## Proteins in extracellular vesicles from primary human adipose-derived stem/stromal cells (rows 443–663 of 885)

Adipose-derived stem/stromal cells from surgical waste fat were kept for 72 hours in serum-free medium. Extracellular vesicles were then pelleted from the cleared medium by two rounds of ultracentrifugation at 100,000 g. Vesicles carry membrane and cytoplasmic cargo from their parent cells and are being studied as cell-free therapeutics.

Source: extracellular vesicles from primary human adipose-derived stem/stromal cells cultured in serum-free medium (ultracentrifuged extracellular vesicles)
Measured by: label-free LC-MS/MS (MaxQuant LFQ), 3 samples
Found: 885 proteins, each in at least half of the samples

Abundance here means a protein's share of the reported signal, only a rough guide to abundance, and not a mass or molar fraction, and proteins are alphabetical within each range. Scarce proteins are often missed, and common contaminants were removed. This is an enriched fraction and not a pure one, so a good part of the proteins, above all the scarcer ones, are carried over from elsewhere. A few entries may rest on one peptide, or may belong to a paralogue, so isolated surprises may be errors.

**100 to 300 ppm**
{"gene_name": "CRYAB", "protein_name": "Alpha-crystallin B chain", "known_location": "cytoplasm and nucleus"}
{"gene_name": "TFRC", "protein_name": "Transferrin receptor protein 1", "known_location": "cell membrane and melanosome"}

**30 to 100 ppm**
{"gene": "AARS1", "protein_name": "Alanine--tRNA ligase, cytoplasmic", "known_location": "cytoplasm and nucleus"}
{"gene": "ABCC1", "protein_name": "Multidrug resistance-associated protein 1", "known_location": "cell membrane and basolateral cell membrane"}
{"gene": "ACE", "protein_name": "Angiotensin-converting enzyme", "known_location": "cell membrane and cytoplasm"}
{"gene": "ADAM10", "protein_name": "Disintegrin and metalloproteinase domain-containing protein 10", "known_location": "cell membrane and Golgi"}
{"gene": "ADAMTSL1", "protein_name": "ADAMTS-like protein 1", "known_location": "secreted and extracellular space"}
{"gene": "ADD1", "protein_name": "Alpha-adducin", "known_location": "cytoplasm and cytoskeleton"}
{"gene": "AHCY", "protein_name": "Adenosylhomocysteinase", "known_location": "cytoplasm and melanosome"}
{"gene": "AK1", "protein_name": "Adenylate kinase isoenzyme 1", "known_location": "cytoplasm"}
{"gene": "AKR1B1", "protein_name": "Aldo-keto reductase family 1 member B1", "known_location": "cytoplasm"}
{"gene": "AP2A1", "protein_name": "AP-2 complex subunit alpha-1", "known_location": "cell membrane and membrane"}
{"gene": "AP2B1", "protein_name": "AP-2 complex subunit beta", "known_location": "cell membrane and membrane"}
{"gene": "AP2M1", "protein_name": "AP-2 complex subunit mu", "known_location": "cell membrane and membrane"}
{"gene": "APPL2", "protein_name": "DCC-interacting protein 13-beta", "known_location": "early endosome membrane and nucleus"}
{"gene": "ARF4", "protein_name": "ADP-ribosylation factor 4", "known_location": "Golgi and membrane"}
{"gene": "ARHGAP1", "protein_name": "Rho GTPase-activating protein 1", "known_location": "cytoplasm"}
{"gene": "ARL6IP5", "protein_name": "PRA1 family protein 3", "known_location": "endoplasmic reticulum and cell membrane"}
{"gene": "ARPC3", "protein_name": "Actin-related protein 2/3 complex subunit 3", "known_location": "cytoplasm and cytoskeleton"}
{"gene": "ARPC4", "protein_name": "Actin-related protein 2/3 complex subunit 4", "known_location": "cytoplasm and cytoskeleton"}
{"gene": "ATIC", "protein_name": "Bifunctional purine biosynthesis protein ATIC", "known_location": "cytoplasm and cytosol"}
{"gene": "ATL3", "protein_name": "Atlastin-3", "known_location": "endoplasmic reticulum"}
{"gene": "ATP2B1", "protein_name": "Plasma membrane calcium-transporting ATPase 1", "known_location": "cell membrane and basolateral cell membrane"}
{"gene": "ATP5PD", "protein_name": "ATP synthase peripheral stalk subunit d, mitochondrial", "known_location": "mitochondrion"}
{"gene": "ATP6V1A", "protein_name": "V-type proton ATPase catalytic subunit A", "known_location": "cytoplasm and cytosol"}
{"gene": "CAND1", "protein_name": "Cullin-associated NEDD8-dissociated protein 1", "known_location": "cytoplasm and nucleus"}
{"gene": "CAPN1", "protein_name": "Calpain-1 catalytic subunit", "known_location": "cytoplasm and cell membrane"}
{"gene": "CAPN2", "protein_name": "Calpain-2 catalytic subunit", "known_location": "cytoplasm and cell membrane"}
{"gene": "CAPZA2", "protein_name": "F-actin-capping protein subunit alpha-2", "known_location": ""}
{"gene": "CBR1", "protein_name": "Carbonyl reductase [NADPH] 1", "known_location": "cytoplasm"}
{"gene": "CCN3", "protein_name": "CCN family member 3", "known_location": "secreted and cytoplasm"}
{"gene": "CCT4", "protein_name": "T-complex protein 1 subunit delta", "known_location": "cytoplasm and melanosome"}
{"gene": "CCT6A", "protein_name": "T-complex protein 1 subunit zeta", "known_location": "cytoplasm"}
{"gene": "CCT7", "protein_name": "T-complex protein 1 subunit eta", "known_location": "cytoplasm"}
{"gene": "CD276", "protein_name": "CD276 antigen", "known_location": "membrane"}
{"gene": "CD47", "protein_name": "Leukocyte surface antigen CD47", "known_location": "cell membrane"}
{"gene": "CD63", "protein_name": "CD63 antigen", "known_location": "cell membrane and lysosome"}
{"gene": "CDH11", "protein_name": "Cadherin-11", "known_location": "cell membrane"}
{"gene": "CDH2", "protein_name": "Cadherin-2", "known_location": "cell membrane and sarcolemma"}
{"gene": "CFB", "protein_name": "Complement factor B", "known_location": "secreted and cell surface"}
{"gene": "CFD", "protein_name": "Complement factor D", "known_location": "secreted"}
{"gene": "CFL2", "protein_name": "Cofilin-2", "known_location": "nucleus and cytoplasm"}
{"gene": "CHMP4B", "protein_name": "Charged multivesicular body protein 4b", "known_location": "cytoplasm and cytosol"}
{"gene": "CLDN11", "protein_name": "Claudin-11", "known_location": "cell junction and tight junction"}
{"gene": "CLEC11A", "protein_name": "C-type lectin domain family 11 member A", "known_location": "cytoplasm and secreted"}
{"gene": "CLSTN1", "protein_name": "Calsyntenin-1", "known_location": "postsynaptic cell membrane and endoplasmic reticulum"}
{"gene": "CLTA", "protein_name": "Clathrin light chain A", "known_location": "cytoplasmic vesicle membrane and membrane"}
{"gene": "CNDP2", "protein_name": "Cytosolic non-specific dipeptidase", "known_location": "cytoplasm"}
{"gene": "CNN2", "protein_name": "Calponin-2", "known_location": ""}
{"gene": "COL16A1", "protein_name": "Collagen alpha-1(XVI) chain", "known_location": "secreted and extracellular space"}
{"gene": "COL4A1", "protein_name": "Collagen alpha-1(IV) chain", "known_location": "secreted and extracellular space"}
{"gene": "COPA", "protein_name": "Coatomer subunit alpha", "known_location": "cytoplasm and Golgi"}
{"gene": "CORO1B", "protein_name": "Coronin-1B", "known_location": "cytoplasm and cytoskeleton"}
{"gene": "COTL1", "protein_name": "Coactosin-like protein", "known_location": "cytoplasm and cytoskeleton"}
{"gene": "COX5A", "protein_name": "Cytochrome c oxidase subunit 5A, mitochondrial", "known_location": "mitochondrion"}
{"gene": "CSPG4", "protein_name": "Chondroitin sulfate proteoglycan 4", "known_location": "cell membrane and apical cell membrane"}
{"gene": "CSRP1", "protein_name": "Cysteine and glycine-rich protein 1", "known_location": "nucleus"}
{"gene": "CSTB", "protein_name": "Cystatin-B", "known_location": "cytoplasm and nucleus"}
{"gene": "CTNND1", "protein_name": "Catenin delta-1", "known_location": "cell junction and adherens junction"}
{"gene": "CTSD", "protein_name": "Cathepsin D", "known_location": "lysosome and melanosome"}
{"gene": "CTSZ", "protein_name": "Cathepsin Z", "known_location": "lysosome"}
{"gene": "CUTA", "protein_name": "Protein CutA", "known_location": ""}
{"gene": "DBI", "protein_name": "Acyl-CoA-binding protein", "known_location": "endoplasmic reticulum and Golgi"}
{"gene": "DBNL", "protein_name": "Drebrin-like protein", "known_location": "cytoplasm and cytoskeleton"}
{"gene": "DLG1", "protein_name": "Disks large homolog 1", "known_location": "cell membrane and basolateral cell membrane"}
{"gene": "DPYSL3", "protein_name": "Dihydropyrimidinase-related protein 3", "known_location": "cytoplasm and cell projection"}
{"gene": "DYNLL1", "protein_name": "Dynein light chain 1, cytoplasmic", "known_location": "cytoplasm and cytoskeleton"}
{"gene": "EEF1B2", "protein_name": "Elongation factor 1-beta", "known_location": ""}
{"gene": "EEF1D", "protein_name": "Elongation factor 1-delta", "known_location": "nucleus"}
{"gene": "EGFR", "protein_name": "Epidermal growth factor receptor", "known_location": "cell membrane and endoplasmic reticulum"}
{"gene": "ELN", "protein_name": "Elastin", "known_location": "secreted and extracellular space"}
{"gene": "ENPP2", "protein_name": "Autotaxin", "known_location": "secreted"}
{"gene": "EPRS1", "protein_name": "Bifunctional glutamate/proline--tRNA ligase", "known_location": "cytoplasm and cytosol"}
{"gene": "EZR", "protein_name": "Ezrin", "known_location": "apical cell membrane and cell projection"}
{"gene": "FAS", "protein_name": "Tumor necrosis factor receptor superfamily member 6", "known_location": "cell membrane and membrane raft"}
{"gene": "FASN", "protein_name": "Fatty acid synthase", "known_location": "cytoplasm and melanosome"}
{"gene": "FH", "protein_name": "Fumarate hydratase, mitochondrial", "known_location": "mitochondrion and cytoplasm"}
{"gene": "FHL1", "protein_name": "Four and a half LIM domains protein 1", "known_location": "cytoplasm and nucleus"}
{"gene": "FKBP10", "protein_name": "Peptidyl-prolyl cis-trans isomerase FKBP10", "known_location": "endoplasmic reticulum"}
{"gene": "FKBP1A", "protein_name": "Peptidyl-prolyl cis-trans isomerase FKBP1A", "known_location": "cytoplasm and cytosol"}
{"gene": "FKBP9", "protein_name": "Peptidyl-prolyl cis-trans isomerase FKBP9", "known_location": "endoplasmic reticulum"}
{"gene": "FLOT1", "protein_name": "Flotillin-1", "known_location": "cell membrane and endosome"}
{"gene": "GBE1", "protein_name": "1,4-alpha-glucan-branching enzyme", "known_location": ""}
{"gene": "GDI1", "protein_name": "Rab GDP dissociation inhibitor alpha", "known_location": "cytoplasm and Golgi"}
{"gene": "GLUD1/GLUD2", "protein_name": "Glutamate dehydrogenase 1, mitochondrial", "known_location": "mitochondrion and endoplasmic reticulum"}
{"gene": "GNA13", "protein_name": "Guanine nucleotide-binding protein subunit alpha-13", "known_location": "cell membrane and melanosome"}
{"gene": "GNAQ", "protein_name": "Guanine nucleotide-binding protein G(q) subunit alpha", "known_location": "cell membrane and Golgi"}
{"gene": "GOT1", "protein_name": "Aspartate aminotransferase, cytoplasmic", "known_location": "cytoplasm"}
{"gene": "GPC4", "protein_name": "Glypican-4", "known_location": "cell membrane and secreted"}
{"gene": "GPC6", "protein_name": "Glypican-6", "known_location": "cell membrane and secreted"}
{"gene": "GSTO1", "protein_name": "Glutathione S-transferase omega-1", "known_location": "cytoplasm and cytosol"}
{"gene": "H1-0", "protein_name": "Histone H1.0", "known_location": "nucleus and chromosome"}
{"gene": "HNRNPA1/HNRNPA1L2", "protein_name": "Heterogeneous nuclear ribonucleoprotein A1", "known_location": "nucleus and cytoplasm"}
{"gene": "HNRNPA2B1", "protein_name": "Heterogeneous nuclear ribonucleoproteins A2/B1", "known_location": "nucleus and nucleoplasm"}
{"gene": "HNRNPD", "protein_name": "Heterogeneous nuclear ribonucleoprotein D0", "known_location": "nucleus and cytoplasm"}
{"gene": "HNRNPM", "protein_name": "Heterogeneous nuclear ribonucleoprotein M", "known_location": "nucleus and nucleolus"}
{"gene": "HNRNPU", "protein_name": "Heterogeneous nuclear ribonucleoprotein U", "known_location": "nucleus and chromosome"}
{"gene": "HSPA4", "protein_name": "Heat shock 70 kDa protein 4", "known_location": "cytoplasm"}
{"gene": "HSPE1", "protein_name": "10 kDa heat shock protein, mitochondrial", "known_location": "mitochondrion"}
{"gene": "IDH1", "protein_name": "Isocitrate dehydrogenase [NADP] cytoplasmic", "known_location": "cytoplasm and cytosol"}
{"gene": "ITGA1", "protein_name": "Integrin alpha-1", "known_location": "membrane"}
{"gene": "KCTD12", "protein_name": "BTB/POZ domain-containing protein KCTD12", "known_location": "presynaptic cell membrane and postsynaptic cell membrane"}
{"gene": "KIF5B", "protein_name": "Kinesin-1 heavy chain", "known_location": "cytoplasm and cytoskeleton"}
{"gene": "KRAS", "protein_name": "GTPase KRas", "known_location": "cell membrane and endomembrane system"}
{"gene": "KRT7", "protein_name": "Keratin, type II cytoskeletal 7", "known_location": "cytoplasm"}
{"gene": "LGALS3", "protein_name": "Galectin-3", "known_location": "cytoplasm and nucleus"}
{"gene": "LPAR1", "protein_name": "Lysophosphatidic acid receptor 1", "known_location": "cell surface and cell membrane"}
{"gene": "MAMDC2", "protein_name": "MAM domain-containing protein 2", "known_location": "secreted and extracellular space"}
{"gene": "MEAK7", "protein_name": "MTOR-associated protein MEAK7", "known_location": "membrane and cytoplasm"}
{"gene": "MMP14", "protein_name": "Matrix metalloproteinase-14", "known_location": "cell membrane and melanosome"}
{"gene": "MOXD1", "protein_name": "DBH-like monooxygenase protein 1", "known_location": "endoplasmic reticulum"}
{"gene": "MYADM", "protein_name": "Myeloid-associated differentiation marker", "known_location": "membrane"}
{"gene": "NAP1L1", "protein_name": "Nucleosome assembly protein 1-like 1", "known_location": "nucleus and melanosome"}
{"gene": "NARS1", "protein_name": "Asparagine--tRNA ligase, cytoplasmic", "known_location": "cytoplasm"}
{"gene": "NDRG1", "protein_name": "Protein NDRG1", "known_location": "cytoplasm and cytosol"}
{"gene": "NIBAN1", "protein_name": "Protein Niban 1", "known_location": "cytoplasm and membrane"}
{"gene": "NNMT", "protein_name": "Nicotinamide N-methyltransferase", "known_location": "cytoplasm"}
{"gene": "P4HA2", "protein_name": "Prolyl 4-hydroxylase subunit alpha-2", "known_location": "endoplasmic reticulum"}
{"gene": "PAICS", "protein_name": "Bifunctional phosphoribosylaminoimidazole carboxylase/phosphoribosylaminoimidazole succinocarboxamide synthetase", "known_location": ""}
{"gene": "PAMR1", "protein_name": "Inactive serine protease PAMR1", "known_location": "secreted"}
{"gene": "PAPPA", "protein_name": "Pappalysin-1", "known_location": "secreted"}
{"gene": "PCBP1", "protein_name": "Poly(rC)-binding protein 1", "known_location": "nucleus and cytoplasm"}
{"gene": "PDIA4", "protein_name": "Protein disulfide-isomerase A4", "known_location": "endoplasmic reticulum and melanosome"}
{"gene": "PEPD", "protein_name": "Xaa-Pro dipeptidase", "known_location": ""}
{"gene": "PGM1", "protein_name": "Phosphoglucomutase-1", "known_location": "cytoplasm"}
{"gene": "PGRMC2", "protein_name": "Membrane-associated progesterone receptor component 2", "known_location": "membrane and nucleus"}
{"gene": "PHB1", "protein_name": "Prohibitin 1", "known_location": "mitochondrion and nucleus"}
{"gene": "PLAUR", "protein_name": "Urokinase plasminogen activator surface receptor", "known_location": "cell membrane and cell projection"}
{"gene": "PLEKHO2", "protein_name": "Pleckstrin homology domain-containing family O member 2", "known_location": ""}
{"gene": "PLOD3", "protein_name": "Multifunctional procollagen lysine hydroxylase and glycosyltransferase LH3", "known_location": "rough endoplasmic reticulum and endoplasmic reticulum"}
{"gene": "PODN", "protein_name": "Podocan", "known_location": "secreted and extracellular space"}
{"gene": "PPP1CB", "protein_name": "Serine/threonine-protein phosphatase PP1-beta catalytic subunit", "known_location": "cytoplasm and nucleus"}
{"gene": "PPP2R1A", "protein_name": "Serine/threonine-protein phosphatase 2A 65 kDa regulatory subunit A alpha isoform", "known_location": "cytoplasm and nucleus"}
{"gene": "PRDX2", "protein_name": "Peroxiredoxin-2", "known_location": "cytoplasm"}
{"gene": "PRDX4", "protein_name": "Peroxiredoxin-4", "known_location": "cytoplasm and endoplasmic reticulum"}
{"gene": "PRELP", "protein_name": "Prolargin", "known_location": "secreted and extracellular space"}
{"gene": "PRKAR1A", "protein_name": "cAMP-dependent protein kinase type I-alpha regulatory subunit", "known_location": "cell membrane"}
{"gene": "PRNP", "protein_name": "Major prion protein", "known_location": "cell membrane and Golgi"}
{"gene": "PRSS23", "protein_name": "Serine protease 23", "known_location": "secreted"}
{"gene": "PSMB2", "protein_name": "Proteasome subunit beta type-2", "known_location": "cytoplasm and nucleus"}
{"gene": "PSMB3", "protein_name": "Proteasome subunit beta type-3", "known_location": "cytoplasm and nucleus"}
{"gene": "PSMB4", "protein_name": "Proteasome subunit beta type-4", "known_location": "cytoplasm and nucleus"}
{"gene": "PSMB5", "protein_name": "Proteasome subunit beta type-5", "known_location": "cytoplasm and nucleus"}
{"gene": "PSMB7", "protein_name": "Proteasome subunit beta type-7", "known_location": "cytoplasm and nucleus"}
{"gene": "PSMC3", "protein_name": "26S proteasome regulatory subunit 6A", "known_location": "cytoplasm and nucleus"}
{"gene": "PSMD2", "protein_name": "26S proteasome non-ATPase regulatory subunit 2", "known_location": ""}
{"gene": "PTGES3", "protein_name": "Prostaglandin E synthase 3", "known_location": "cytoplasm"}
{"gene": "PTK7", "protein_name": "Inactive tyrosine-protein kinase 7", "known_location": "membrane and cell junction"}
{"gene": "PYGB", "protein_name": "Glycogen phosphorylase, brain form", "known_location": ""}
{"gene": "RAB1B/RAB1C", "protein_name": "Ras-related protein Rab-1B", "known_location": "cytoplasm and membrane"}
{"gene": "RAB2A/RAB2B", "protein_name": "Ras-related protein Rab-2A", "known_location": "endoplasmic reticulum and melanosome"}
{"gene": "RAB35", "protein_name": "Ras-related protein Rab-35", "known_location": "cell membrane and membrane"}
{"gene": "RACK1", "protein_name": "Small ribosomal subunit protein RACK1", "known_location": "cell membrane and cytoplasm"}
{"gene": "RAD23B", "protein_name": "UV excision repair protein RAD23 homolog B", "known_location": "nucleus and cytoplasm"}
{"gene": "RAP2B", "protein_name": "Ras-related protein Rap-2b", "known_location": "recycling endosome membrane"}
{"gene": "RDX", "protein_name": "Radixin", "known_location": "cell membrane and cytoplasm"}
{"gene": "REXO2", "protein_name": "Oligoribonuclease, mitochondrial", "known_location": "mitochondrion and cytoplasm"}
{"gene": "RPL10A", "protein_name": "Large ribosomal subunit protein uL1", "known_location": "cytoplasm"}
{"gene": "RPL12", "protein_name": "Large ribosomal subunit protein uL11", "known_location": "cytoplasm"}
{"gene": "RPL13A", "protein_name": "Large ribosomal subunit protein uL13", "known_location": "cytoplasm"}
{"gene": "RPL14", "protein_name": "Large ribosomal subunit protein eL14", "known_location": "cytoplasm"}
{"gene": "RPL17", "protein_name": "Large ribosomal subunit protein uL22", "known_location": "cytoplasm"}
{"gene": "RPL18A", "protein_name": "Large ribosomal subunit protein eL20", "known_location": "cytoplasm"}
{"gene": "RPL19", "protein_name": "Large ribosomal subunit protein eL19", "known_location": "cytoplasm"}
{"gene": "RPL21", "protein_name": "Large ribosomal subunit protein eL21", "known_location": "cytoplasm and cytosol"}
{"gene": "RPL23", "protein_name": "Large ribosomal subunit protein uL14", "known_location": "cytoplasm"}
{"gene": "RPL24", "protein_name": "Large ribosomal subunit protein eL24", "known_location": "cytoplasm"}
{"gene": "RPL26/RPL26L1", "protein_name": "Large ribosomal subunit protein uL24", "known_location": "cytoplasm"}
{"gene": "RPL27", "protein_name": "Large ribosomal subunit protein eL27", "known_location": "cytoplasm and cytosol"}
{"gene": "RPL27A", "protein_name": "Large ribosomal subunit protein uL15", "known_location": "cytoplasm"}
{"gene": "RPL28", "protein_name": "Large ribosomal subunit protein eL28", "known_location": "cytoplasm"}
{"gene": "RPL29", "protein_name": "Large ribosomal subunit protein eL29", "known_location": "cytoplasm"}
{"gene": "RPL31", "protein_name": "Large ribosomal subunit protein eL31", "known_location": "cytoplasm"}
{"gene": "RPL32", "protein_name": "Large ribosomal subunit protein eL32", "known_location": "cytoplasm"}
{"gene": "RPL35A", "protein_name": "Large ribosomal subunit protein eL33", "known_location": "cytoplasm"}
{"gene": "RPL5", "protein_name": "Large ribosomal subunit protein uL18", "known_location": "cytoplasm and nucleus"}
{"gene": "RPN1", "protein_name": "Dolichyl-diphosphooligosaccharide--protein glycosyltransferase subunit 1", "known_location": "endoplasmic reticulum and melanosome"}
{"gene": "RPN2", "protein_name": "Dolichyl-diphosphooligosaccharide--protein glycosyltransferase subunit 2", "known_location": "endoplasmic reticulum"}
{"gene": "RPS16", "protein_name": "Small ribosomal subunit protein uS9", "known_location": "cytoplasm and nucleus"}
{"gene": "RPS17", "protein_name": "Small ribosomal subunit protein eS17", "known_location": "cytoplasm and nucleus"}
{"gene": "RPS20", "protein_name": "Small ribosomal subunit protein uS10", "known_location": "cytoplasm"}
{"gene": "RPS25", "protein_name": "Small ribosomal subunit protein eS25", "known_location": "cytoplasm"}
{"gene": "RPS27/RPS27L", "protein_name": "Small ribosomal subunit protein eS27", "known_location": "cytoplasm and nucleus"}
{"gene": "RPS7", "protein_name": "Small ribosomal subunit protein eS7", "known_location": "cytoplasm and cytoskeleton"}
{"gene": "RRAS2", "protein_name": "Ras-related protein R-Ras2", "known_location": "cell membrane and Golgi"}
{"gene": "S100A13", "protein_name": "Protein S100-A13", "known_location": "cytoplasm and secreted"}
{"gene": "S100A16", "protein_name": "Protein S100-A16", "known_location": "nucleus and nucleolus"}
{"gene": "SARS1", "protein_name": "Serine--tRNA ligase, cytoplasmic", "known_location": "cytoplasm and nucleus"}
{"gene": "SCAMP3", "protein_name": "Secretory carrier-associated membrane protein 3", "known_location": "membrane"}
{"gene": "SEC13", "protein_name": "Protein SEC13 homolog", "known_location": "cytoplasmic vesicle and copii-coated vesicle membrane"}
{"gene": "SEPTIN9", "protein_name": "Septin-9", "known_location": "cytoplasm and cytoskeleton"}
{"gene": "SERPINB6", "protein_name": "Serpin B6", "known_location": "cytoplasm"}
{"gene": "SGCD", "protein_name": "Delta-sarcoglycan", "known_location": "cell membrane and sarcolemma"}
{"gene": "SLC16A1", "protein_name": "Monocarboxylate transporter 1", "known_location": "cell membrane and basolateral cell membrane"}
{"gene": "SLC16A3", "protein_name": "Monocarboxylate transporter 4", "known_location": "cell membrane and basolateral cell membrane"}
{"gene": "SLC1A4", "protein_name": "Neutral amino acid transporter A", "known_location": "membrane and melanosome"}
{"gene": "SLC25A3", "protein_name": "Solute carrier family 25 member 3", "known_location": "mitochondrion"}
{"gene": "SLC25A6", "protein_name": "ADP/ATP translocase 3", "known_location": "mitochondrion and membrane"}
{"gene": "SLC39A14", "protein_name": "Metal cation symporter ZIP14", "known_location": "cell membrane and apical cell membrane"}
{"gene": "SLC44A2", "protein_name": "Choline transporter-like protein 2", "known_location": "cell membrane and mitochondrion"}
{"gene": "SLC7A5", "protein_name": "Large neutral amino acids transporter small subunit 1", "known_location": "apical cell membrane and cell membrane"}
{"gene": "SRI", "protein_name": "Sorcin", "known_location": "cytoplasm and sarcoplasmic reticulum membrane"}
{"gene": "SSBP1", "protein_name": "Single-stranded DNA-binding protein, mitochondrial", "known_location": "mitochondrion"}
{"gene": "STIP1", "protein_name": "Stress-induced-phosphoprotein 1", "known_location": "cytoplasm and nucleus"}
{"gene": "SYNCRIP", "protein_name": "Heterogeneous nuclear ribonucleoprotein Q", "known_location": "cytoplasm and microsome"}
{"gene": "TALDO1", "protein_name": "Transaldolase", "known_location": "nucleus and cytoplasm"}
{"gene": "TGM2", "protein_name": "Protein-glutamine gamma-glutamyltransferase 2", "known_location": "cytoplasm and cytosol"}
{"gene": "TINAGL1", "protein_name": "Tubulointerstitial nephritis antigen-like", "known_location": "secreted"}
{"gene": "TMED10", "protein_name": "Transmembrane emp24 domain-containing protein 10", "known_location": "endoplasmic reticulum and Golgi"}
{"gene": "TMED9", "protein_name": "Transmembrane emp24 domain-containing protein 9", "known_location": "endoplasmic reticulum and Golgi"}
{"gene": "TPBG", "protein_name": "Trophoblast glycoprotein", "known_location": "cell membrane"}
{"gene": "TPP1", "protein_name": "Tripeptidyl-peptidase 1", "known_location": "lysosome and melanosome"}
{"gene": "TPT1", "protein_name": "Translationally-controlled tumor protein", "known_location": "cytoplasm"}
{"gene": "TUBB3", "protein_name": "Tubulin beta-3 chain", "known_location": "cytoplasm and cytoskeleton"}
{"gene": "TUFM", "protein_name": "Elongation factor Tu, mitochondrial", "known_location": "mitochondrion"}
{"gene": "UBE2N", "protein_name": "Ubiquitin-conjugating enzyme E2 N", "known_location": "nucleus and cytoplasm"}
{"gene": "USP5", "protein_name": "Ubiquitin carboxyl-terminal hydrolase 5", "known_location": "cytoplasm and stress granule"}
{"gene": "VAMP5", "protein_name": "Vesicle-associated membrane protein 5", "known_location": "cell membrane and endomembrane system"}
{"gene": "VASN", "protein_name": "Vasorin", "known_location": "membrane and secreted"}
{"gene": "VDAC1", "protein_name": "Non-selective voltage-gated ion channel VDAC1", "known_location": "mitochondrion and cell membrane"}
{"gene": "VDAC2", "protein_name": "Non-selective voltage-gated ion channel VDAC2", "known_location": "mitochondrion and membrane"}